**ppk (Polyphosphate kinase) in Escherichia coli**

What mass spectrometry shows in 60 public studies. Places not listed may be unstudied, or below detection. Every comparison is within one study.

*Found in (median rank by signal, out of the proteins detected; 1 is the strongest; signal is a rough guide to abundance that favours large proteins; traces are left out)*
bdelloplasts (Escherichia coli with Bdellovibrio bacteriovorus)  rank 200 of 670 (1 study)
cultured cells (Escherichia coli with Escherichia virus T7)  rank 740 of 2700 (1 study)
cultured cells  rank 760 of 1900 (50 studies, middle half 580 to 970)
cultured cells (Escherichia coli with Piromyces finnis)  rank 790 of 1600 (1 study)
cultured cells (Escherichia coli with Eggerthella lenta)  rank 790 of 1300 (1 study)
biofilm  rank 1000 of 2100 (2 studies, 860 to 1200)
cultured cells (Escherichia coli with Escherichia phage hildybeyeler)  rank 1400 of 2400 (1 study)

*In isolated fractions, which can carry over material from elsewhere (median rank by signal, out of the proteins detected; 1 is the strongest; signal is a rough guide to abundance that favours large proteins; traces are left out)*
cultured cells, 50S ribosomal subunits  rank 84 of 560 (1 study)
cultured cells, membrane vesicles, gradient fraction 2  rank 140 of 760 (1 study)
cultured cells, inclusion bodies  rank 240 of 1100 (1 study)
cultured cells, membrane vesicles, gradient fraction 3  rank 480 of 1600 (1 study)
cultured cells, soluble high molecular weight fraction  rank 520 of 1800 (1 study)

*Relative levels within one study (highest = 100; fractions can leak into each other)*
fractions of cultured cells: membrane vesicles, gradient fraction 2 100, membrane vesicles, gradient fraction 3 51, membrane vesicles, gradient fraction 11 26, membranes 22, down to membrane vesicles, gradient fraction 6 16

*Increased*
periplasmic hGH production (PhoA signal peptide) vs empty vector — Escherichia coli W3110 Δrha cells carrying a rhamnose-inducible expression vector, grown in LB — 1.7x (n=3)
early stationary phase vs exponential phase — OOPS interphase (protein-RNA adducts) from UV-cross-linked Escherichia coli K-12 DH5α cells grown in M9LB medium — 1.6x (n=3)
sdsR deletion vs wild type — Escherichia coli K-12 MG1655 cells grown in Gutnick minimal medium and nitrogen-starved for 24 h — 1.4x (n=3)
evolved K4Me1 vs K4e parental strain — engineered formatotrophic Escherichia coli K4 strains — 2x (n=3)
evolved K4Me2 vs K4e parental strain — engineered formatotrophic Escherichia coli K4 strains — 1.8x (n=3)
Resc4 expression vs natural metC expression — soluble fraction of E. coli delta metC cells grown in minimal medium to stationary phase — 1.9x (n=3)

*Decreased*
90 min outgrowth vs stationary phase (0 min) — Escherichia coli K-12 cells growing in LB — 4.3x (n=2)
miaA deletion vs wild type — extraintestinal pathogenic Escherichia coli strain UTI89 grown in LB to mid-log phase — 1.9x (n=3)
reduced CM-AMP1 (sub-lethal) vs untreated — Escherichia coli K-12 cultures — 3.1x (n=5)
mnmA deletion vs wild type — Escherichia coli BW25113 cells grown anaerobically in LB with nitrate — 1.6x (n=3)